== PCCB (Propionyl-CoA carboxylase beta chain, mitochondrial) in Bos taurus ==

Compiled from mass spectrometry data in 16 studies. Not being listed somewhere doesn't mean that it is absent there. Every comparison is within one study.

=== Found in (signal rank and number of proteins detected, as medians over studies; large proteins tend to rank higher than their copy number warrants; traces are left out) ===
kidney [#200 of 5200 (1 study)]
liver [#120 of 720 (1 study)]
arcuate nucleus [#420 of 4300 (1 study)]
rumen epithelium [#400 of 3000 (1 study)]
submandibular gland [#920 of 3100 (1 study)]
sperm [#920 of 2100 (2 studies, 700 to 1100)]
granulosa cells [#1400 of 4100 (1 study)]
4-6 cell embryo [#1000 of 1600 (1 study)]
embryo [#1000 of 1700 (1 study)]
anterior pituitary [#1600 of 3800 (1 study)]
8-12 cell embryo [#1100 of 1600 (1 study)]
blastocyst [#1200 of 2000 (1 study)]
testis [#1900 of 4400 (1 study)]
cumulus cells [#1400 of 2100 (1 study)]
myoblasts [#3000 of 4800 (1 study)]

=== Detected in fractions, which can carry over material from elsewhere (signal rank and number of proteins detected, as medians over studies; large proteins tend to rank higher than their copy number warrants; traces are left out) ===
heart, mitochondria [#200 of 3500 (1 study)]

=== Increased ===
estrous cycle day 8-12 vs day 5-7 — corpus luteum of German Fleckvieh dairy cows — 3.7x (n=8)
pregnancy month 1-2 vs estrous cycle day 8-12 — corpus luteum of German Fleckvieh dairy cows — 2.7x (n=8)
pregnancy month >7 vs month 1-2 — corpus luteum of German Fleckvieh dairy cows — 3.5x (n=8)
conventional differentiation medium vs undifferentiated myoblasts in myoblast medium — primary bovine myoblast lines derived from skeletal muscle and expanded in culture — 2.8x (n=2)